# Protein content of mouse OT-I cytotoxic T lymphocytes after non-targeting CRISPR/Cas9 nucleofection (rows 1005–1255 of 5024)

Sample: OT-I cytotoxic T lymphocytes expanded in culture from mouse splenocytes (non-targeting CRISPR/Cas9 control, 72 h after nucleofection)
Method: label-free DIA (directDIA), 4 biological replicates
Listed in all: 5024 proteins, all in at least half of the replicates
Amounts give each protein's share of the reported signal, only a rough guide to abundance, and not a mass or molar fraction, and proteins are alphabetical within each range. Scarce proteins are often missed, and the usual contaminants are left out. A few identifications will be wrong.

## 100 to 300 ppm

| Gene name | Accession | Name |
| --- | --- | --- |
| Acaa1a | Q921H8 | 3-ketoacyl-CoA thiolase A, peroxisomal |
| Acat2 | Q8CAY6 | Acetyl-CoA acetyltransferase, cytosolic |
| Actl6a | Q9Z2N8 | Actin-like protein 6A |
| Adprh | P54923 | ADP-ribosylhydrolase ARH1 |
| Aifm1 | Q9Z0X1 | Apoptosis-inducing factor 1, mitochondrial |
| Aldoc | P05063 | Fructose-bisphosphate aldolase C |
| Ap2a1 | P17426 | AP-2 complex subunit alpha-1 |
| Ap2m1 | P84091 | AP-2 complex subunit mu |
| Arid1a | A2BH40 | AT-rich interactive domain-containing protein 1A |
| Arl6ip5 | Q8R5J9 | PRA1 family protein 3 |
| Atox1 | O08997 | Copper transport protein ATOX1 |
| Atp2a3 | Q64518 | Sarcoplasmic/endoplasmic reticulum calcium ATPase 3 |
| Atp5me | Q06185 | ATP synthase F(0) complex subunit e, mitochondrial |
| Atxn10 | P28658 | Ataxin-10 |
| Bclaf1 | Q8K019 | Bcl-2-associated transcription factor 1 |
| Bdh1 | Q80XN0 | D-beta-hydroxybutyrate dehydrogenase, mitochondrial |
| Bin2 | D3Z6Q9 | Bridging integrator 2 |
| Cat | P24270 | Catalase |
| Cbx5 | Q61686 | Chromobox protein homolog 5 |
| Ccar1 | Q8CH18 | Cell division cycle and apoptosis regulator protein 1 |
| Ccar2 | Q8VDP4 | Cell cycle and apoptosis regulator protein 2 |
| Cdk2 | P97377 | Cyclin-dependent kinase 2 |
| Cert1 | Q9EQG9 | Ceramide transfer protein |
| Chordc1 | Q9D1P4 | Cysteine and histidine-rich domain-containing protein 1 |
| Cmpk1 | Q9DBP5 | UMP-CMP kinase |
| Cnn2 | Q08093 | Calponin-2 |
| Cox5b | P19536 | Cytochrome c oxidase subunit 5B, mitochondrial |
| Cox6c | Q9CPQ1 | Cytochrome c oxidase subunit 6C |
| Cpsf6 | Q6NVF9 | Cleavage and polyadenylation specificity factor subunit 6 |
| Cstf2 | Q8BIQ5 | Cleavage stimulation factor subunit 2 |
| Ctps1 | P70698 | CTP synthase 1 |
| Dctn2 | Q99KJ8 | Dynactin subunit 2 |
| Ddx47 | Q9CWX9 | Probable ATP-dependent RNA helicase DDX47 |
| Dlst | Q9D2G2 | Dihydrolipoyllysine-residue succinyltransferase component of 2-oxoglutarate dehydrogenase complex, mitochondrial |
| Dnajb11 | Q99KV1 | DnaJ homolog subfamily B member 11 |
| Drg2 | Q9QXB9 | Developmentally-regulated GTP-binding protein 2 |
| Eno2 | P17183 | Gamma-enolase |
| Esyt2 | Q3TZZ7 | Extended synaptotagmin-2 |
| Far1 | Q922J9 | Fatty acyl-CoA reductase 1 |
| Gatad2a | Q8CHY6 | Transcriptional repressor p66 alpha |
| Gfpt1 | P47856 | Glutamine--fructose-6-phosphate aminotransferase [isomerizing] 1 |
| Glg1 | Q61543 | Golgi apparatus protein 1 |
| Gmfb | Q9CQI3 | Glia maturation factor beta |
| Grpel1 | Q99LP6 | GrpE protein homolog 1, mitochondrial |
| Hm13 | Q9D8V0 | Signal peptide peptidase |
| Hspbp1 | Q99P31 | Hsp70-binding protein 1 |
| Idi1 | P58044 | Isopentenyl-diphosphate Delta-isomerase 1 |
| Ifitm3 | Q9CQW9 | Interferon-induced transmembrane protein 3 |
| Impa1 | O55023 | Inositol monophosphatase 1 |
| Impdh1 | P50096 | Inosine-5'-monophosphate dehydrogenase 1 |
| Jpt1 | P97825 | Jupiter microtubule associated homolog 1 |
| Kcnab2 | P62482 | Voltage-gated potassium channel subunit beta-2 |
| Kdm1a | Q6ZQ88 | Lysine-specific histone demethylase 1A |
| Lman1 | Q9D0F3 | Protein ERGIC-53 |
| Map2k1 | P31938 | Dual specificity mitogen-activated protein kinase kinase 1 |
| Map2k2 | Q63932 | Dual specificity mitogen-activated protein kinase kinase 2 |
| Mcmbp | Q8R3C0 | Mini-chromosome maintenance complex-binding protein |
| Metap2 | O08663 | Methionine aminopeptidase 2 |
| Msh2 | P43247 | DNA mismatch repair protein Msh2 |
| Msto1 | Q2YDW2 | Protein misato homolog 1 |
| Mtch2 | Q791V5 | Mitochondrial carrier homolog 2 |
| Mthfd2 | P18155 | Bifunctional methylenetetrahydrofolate dehydrogenase/cyclohydrolase, mitochondrial |
| Ncaph | Q8C156 | Condensin complex subunit 2 |
| Nckap1l | Q8K1X4 | Nck-associated protein 1-like |
| Nmt1 | O70310 | Glycylpeptide N-tetradecanoyltransferase 1 |
| Nomo1 | Q6GQT9 | BOS complex subunit NOMO1 |
| Npc2 | Q9Z0J0 | NPC intracellular cholesterol transporter 2 |
| Nrdc | Q8BHG1 | Nardilysin |
| Nt5c | Q9JM14 | 5'(3')-deoxyribonucleotidase, cytosolic type |
| Nudt21 | Q9CQF3 | Cleavage and polyadenylation specificity factor subunit 5 |
| Nup160 | Q9Z0W3 | Nuclear pore complex protein Nup160 |
| Otub1 | Q7TQI3 | Ubiquitin thioesterase OTUB1 |
| Oxct1 | Q9D0K2 | Succinyl-CoA:3-ketoacid coenzyme A transferase 1, mitochondrial |
| Parp9 | Q8CAS9 | Protein mono-ADP-ribosyltransferase PARP9 |
| Pbdc1 | Q9D0B6 | Protein PBDC1 |
| Pitrm1 | Q8K411 | Presequence protease, mitochondrial |
| Por | P37040 | NADPH--cytochrome P450 reductase |
| Ppp6r1 | Q7TSI3 | Serine/threonine-protein phosphatase 6 regulatory subunit 1 |
| Prdx4 | O08807 | Peroxiredoxin-4 |
| Psmd5 | Q8BJY1 | 26S proteasome non-ATPase regulatory subunit 5 |
| Ptpn1 | P35821 | Tyrosine-protein phosphatase non-receptor type 1 |
| Rab14 | Q91V41 | Ras-related protein Rab-14 |
| Ranbp3 | Q9CT10 | Ran-binding protein 3 |
| Rcsd1 | Q3UZA1 | CapZ-interacting protein |
| Rpl22l1 | Q9D7S7 | Ribosomal protein eL22-like 1 |
| Rps27 | Q6ZWU9 | Small ribosomal subunit protein eS27 |
| RTRAF | Q9CQE8 | RNA transcription, translation and transport factor protein |
| Sart1 | Q9Z315 | U4/U6.U5 tri-snRNP-associated protein 1 |
| Satb1 | Q60611 | DNA-binding protein SATB1 |
| Septin6 | Q9R1T4 | Septin-6 |
| Serpinb6 | Q60854 | Serpin B6 |
| Slc25a11 | Q9CR62 | Mitochondrial 2-oxoglutarate/malate carrier protein |
| Snx5 | Q9D8U8 | Sorting nexin-5 |
| Spn | P15702 | Leukosialin |
| Spr | Q64105 | Sepiapterin reductase |
| Stoml2 | Q99JB2 | Stomatin-like protein 2, mitochondrial |
| Stt3a | P46978 | Dolichyl-diphosphooligosaccharide--protein glycosyltransferase subunit STT3A |
| Sucla2 | Q9Z2I9 | Succinate--CoA ligase [ADP-forming] subunit beta, mitochondrial |
| Suclg1 | Q9WUM5 | Succinate--CoA ligase [ADP/GDP-forming] subunit alpha, mitochondrial |
| Sun2 | Q8BJS4 | SUN domain-containing protein 2 |
| Sympk | Q80X82 | Symplekin |
| Tcea1 | P10711 | Transcription elongation factor A protein 1 |
| Tecr | Q9CY27 | Very-long-chain enoyl-CoA reductase |
| Tsn | Q62348 | Translin |
| Ttll12 | Q3UDE2 | Tubulin--tyrosine ligase-like protein 12 |
| Tut4 | B2RX14 | Terminal uridylyltransferase 4 |
| U2surp | Q6NV83 | U2 snRNP-associated SURP motif-containing protein |
| Ubap2 | Q91VX2 | Ubiquitin-associated protein 2 |
| Ube2m | P61082 | NEDD8-conjugating enzyme Ubc12 |
| Vps4b | P46467 | Vacuolar protein sorting-associated protein 4B |
| Wdr36 | Q3TA68 | WD repeat domain 36 |
| Xpo5 | Q924C1 | Exportin-5 |
| Zc3hav1 | Q3UPF5 | Zinc finger CCCH-type antiviral protein 1 |

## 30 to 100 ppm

| Gene name | Accession | Protein name |
| --- | --- | --- |
| Adrm1 | Q9JKV1 | Proteasomal ubiquitin receptor ADRM1 |
| Aip | O08915 | AH receptor-interacting protein |
| Akr1a1 | Q9JII6 | Aldo-keto reductase family 1 member A1 |
| Ap2a2 | P17427 | AP-2 complex subunit alpha-2 |
| Arf6 | P62331 | ADP-ribosylation factor 6 |
| Arhgef6 | Q8K4I3 | Rho guanine nucleotide exchange factor 6 |
| Arrb2 | Q91YI4 | Beta-arrestin-2 |
| Atad3a | Q925I1 | ATPase family AAA domain-containing protein 3A |
| Atp1b3 | P97370 | Sodium/potassium-transporting ATPase subunit beta-3 |
| Atp2b1 | G5E829 | Plasma membrane calcium-transporting ATPase 1 |
| Atp5f1d | Q9D3D9 | ATP synthase F(1) complex subunit delta, mitochondrial |
| Brix1 | Q9DCA5 | Ribosome biogenesis protein BRX1 homolog |
| Cbfb | Q08024 | Core-binding factor subunit beta |
| Cbl | P22682 | E3 ubiquitin-protein ligase CBL |
| Cd47 | Q61735 | Leukocyte surface antigen CD47 |
| Cdc73 | Q8JZM7 | Parafibromin |
| Chmp4b | Q9D8B3 | Charged multivesicular body protein 4b |
| Cit | P49025 | Citron Rho-interacting kinase |
| Cluh | Q5SW19 | Clustered mitochondria protein homolog |
| Cnbp | P53996 | CCHC-type zinc finger nucleic acid binding protein |
| Cops4 | O88544 | COP9 signalosome complex subunit 4 |
| Cox5a | P12787 | Cytochrome c oxidase subunit 5A, mitochondrial |
| Cpne3 | Q8BT60 | Copine-3 |
| Cpsf1 | Q9EPU4 | Cleavage and polyadenylation specificity factor subunit 1 |
| Cpsf3 | Q9QXK7 | Cleavage and polyadenylation specificity factor subunit 3 |
| Crip1 | P63254 | Cysteine-rich protein 1 |
| Cyfip1 | Q7TMB8 | Cytoplasmic FMR1-interacting protein 1 |
| Dync1li1 | Q8R1Q8 | Cytoplasmic dynein 1 light intermediate chain 1 |
| Eif2b4 | Q61749 | Translation initiation factor eIF2B subunit delta |
| Eloc | P83940 | Elongin-C |
| Elp1 | Q7TT37 | Elongator complex protein 1 |
| Exosc10 | P56960 | Exosome complex component 10 |
| Gapvd1 | Q6PAR5 | GTPase-activating protein and VPS9 domain-containing protein 1 |
| Gbp2 | Q9Z0E6 | Guanylate-binding protein 2 |
| Gfm1 | Q8K0D5 | Elongation factor G, mitochondrial |
| Gmfg | Q9ERL7 | Glia maturation factor gamma |
| Gnl3 | Q8CI11 | Guanine nucleotide-binding protein-like 3 |
| Gpx1 | P11352 | Glutathione peroxidase 1 |
| Grhpr | Q91Z53 | Glyoxylate reductase/hydroxypyruvate reductase |
| Gtf2i | Q9ESZ8 | General transcription factor II-I |
| Gtpbp1 | O08582 | GTP-binding protein 1 |
| H2-Q7 | P14429 | H-2 class I histocompatibility antigen, Q7 alpha chain |
| Hmbs | P22907 | Porphobilinogen deaminase |
| Hsd17b10 | O08756 | 3-hydroxyacyl-CoA dehydrogenase type-2 |
| Idh2 | P54071 | Isocitrate dehydrogenase [NADP], mitochondrial |
| Impa2 | Q91UZ5 | Inositol monophosphatase 2 |
| Ipo4 | Q8VI75 | Importin-4 |
| Itgb1 | P09055 | Integrin beta-1 |
| Kif2a | P28740 | Kinesin-like protein KIF2A |
| Kifc1 | Q9QWT9 | Kinesin-like protein KIFC1 |
| Lmna | P48678 | Prelamin-A/C |
| Lss | Q8BLN5 | Lanosterol synthase |
| Luc7l | Q9CYI4 | Putative RNA-binding protein Luc7-like 1 |
| Mdn1 | A2ANY6 | Midasin |
| Mlec | Q6ZQI3 | Malectin |
| Mtpn | P62774 | Myotrophin |
| Mvp | Q9EQK5 | Major vault protein |
| Napa | Q9DB05 | Alpha-soluble NSF attachment protein |
| Ncbp1 | Q3UYV9 | Nuclear cap-binding protein subunit 1 |
| Ndrg1 | Q62433 | Protein NDRG1 |
| Ndufv1 | Q91YT0 | NADH dehydrogenase [ubiquinone] flavoprotein 1, mitochondrial |
| Ngly1 | Q9JI78 | Peptide-N(4)-(N-acetyl-beta-glucosaminyl)asparagine amidase |
| Nol6 | Q8R5K4 | Nucleolar protein 6 |
| Nudt5 | Q9JKX6 | ADP-sugar pyrophosphatase |
| Nup153 | E9Q3G8 | Nuclear pore complex protein Nup153 |
| Nup50 | Q9JIH2 | Nuclear pore complex protein Nup50 |
| Nup62 | Q63850 | Nuclear pore glycoprotein p62 |
| Nvl | Q9DBY8 | Nuclear valosin-containing protein-like |
| Oas3 | Q8VI93 | 2'-5'-oligoadenylate synthase 3 |
| Pdap1 | Q3UHX2 | 28 kDa heat- and acid-stable phosphoprotein |
| Pdcd6 | P12815 | Programmed cell death protein 6 |
| Poldip3 | Q8BG81 | Polymerase delta-interacting protein 3 |
| Polr3f | Q921X6 | DNA-directed RNA polymerase III subunit RPC6 |
| Ppp1r7 | Q3UM45 | Protein phosphatase 1 regulatory subunit 7 |
| Ppp2r2a | Q6P1F6 | Serine/threonine-protein phosphatase 2A 55 kDa regulatory subunit B alpha isoform |
| Prkacb | P68181 | cAMP-dependent protein kinase catalytic subunit beta |
| Prpf31 | Q8CCF0 | U4/U6 small nuclear ribonucleoprotein Prp31 |
| Prpf40a | Q9R1C7 | Pre-mRNA-processing factor 40 homolog A |
| Psip1 | Q99JF8 | PC4 and SFRS1-interacting protein |
| Psmb6 | Q60692 | Proteasome subunit beta type-6 |
| Psmb7 | P70195 | Proteasome subunit beta type-7 |
| Psph | Q99LS3 | Phosphoserine phosphatase |
| Ptbp3 | Q8BHD7 | Polypyrimidine tract-binding protein 3 |
| Ptpa | P58389 | Serine/threonine-protein phosphatase 2A activator |
| Ptprcap | Q64697 | Protein tyrosine phosphatase receptor type C-associated protein |
| Pum3 | Q8BKS9 | Pumilio homolog 3 |
| Pycard | Q9EPB4 | Apoptosis-associated speck-like protein containing a CARD |
| Rab1b | Q9D1G1 | Ras-related protein Rab-1B |
| Rab21 | P35282 | Ras-related protein Rab-21 |
| Rab27a | Q9ERI2 | Ras-related protein Rab-27A |
| Rad21 | Q61550 | Double-strand-break repair protein rad21 homolog |
| Rbm17 | Q8JZX4 | Splicing factor 45 |
| Rbm28 | Q8CGC6 | RNA-binding protein 28 |
| Rfc3 | Q8R323 | Replication factor C subunit 3 |
| Rif1 | Q6PR54 | Telomere-associated protein RIF1 |
| Riox2 | Q8CD15 | Ribosomal oxygenase 2 |
| Ripk3 | Q9QZL0 | Receptor-interacting serine/threonine-protein kinase 3 |
| Rrp1b | Q91YK2 | Ribosomal RNA processing protein 1 homolog B |
| Rsu1 | Q01730 | Ras suppressor protein 1 |
| Rtn4 | Q99P72 | Reticulon-4 |
| S100a10 | P08207 | Protein S100-A10 |
| Safb2 | Q80YR5 | Scaffold attachment factor B2 |
| Samm50 | Q8BGH2 | Sorting and assembly machinery component 50 homolog |
| Sap18 | O55128 | Histone deacetylase complex subunit SAP18 |
| Scp2 | P32020 | Sterol carrier protein 2 |
| Sema4d | O09126 | Semaphorin-4D |
| Serpinb9 | O08797 | Leukocyte elastase inhibitor |
| Sfxn1 | Q99JR1 | Sideroflexin-1 |
| Skp1 | Q9WTX5 | S-phase kinase-associated protein 1 |
| Slc16a3 | P57787 | Monocarboxylate transporter 4 |
| Slk | O54988 | STE20-like serine/threonine-protein kinase |
| Smap2 | Q7TN29 | Stromal membrane-associated protein 2 |
| Snx1 | Q9WV80 | Sorting nexin-1 |
| Snx2 | Q9CWK8 | Sorting nexin-2 |
| Srrm1 | Q52KI8 | Serine/arginine repetitive matrix protein 1 |
| Sting1 | Q3TBT3 | Stimulator of interferon genes protein |
| Stk39 | Q9Z1W9 | STE20/SPS1-related proline-alanine-rich protein kinase |
| Stk4 | Q9JI11 | Serine/threonine-protein kinase 4 |
| Stt3b | Q3TDQ1 | Dolichyl-diphosphooligosaccharide--protein glycosyltransferase subunit STT3B |
| Tbc1d10c | Q8C9V1 | Carabin |
| Tbce | Q8CIV8 | Tubulin-specific chaperone E |
| Tes | P47226 | Testin |
| Tfg | Q9Z1A1 | TFG protein |
| Thumpd1 | Q99J36 | THUMP domain-containing protein 1 |
| Tomm40 | Q9QYA2 | Mitochondrial import receptor subunit TOM40 homolog |
| Trip12 | G5E870 | E3 ubiquitin-protein ligase TRIP12 |
| Tsr1 | Q5SWD9 | Pre-rRNA-processing protein TSR1 homolog |
| Tuba1c | P68373 | Tubulin alpha-1C chain |
| Tubb3 | Q9ERD7 | Tubulin beta-3 chain |
| Uba6 | Q8C7R4 | Ubiquitin-like modifier-activating enzyme 6 |
| Ube2o | Q6ZPJ3 | (E3-independent) E2 ubiquitin-conjugating enzyme UBE2O |
| Uchl3 | Q9JKB1 | Ubiquitin carboxyl-terminal hydrolase isozyme L3 |
| Uso1 | Q9Z1Z0 | General vesicular transport factor p115 |
| Usp39 | Q3TIX9 | Ubiquitin carboxyl-terminal hydrolase 39 |
| Utp18 | Q5SSI6 | U3 small nucleolar RNA-associated protein 18 homolog |
| Vapa | Q9WV55 | Vesicle-associated membrane protein-associated protein A |
| Wdr3 | Q8BHB4 | WD repeat-containing protein 3 |
| Wdr77 | Q99J09 | Methylosome protein WDR77 |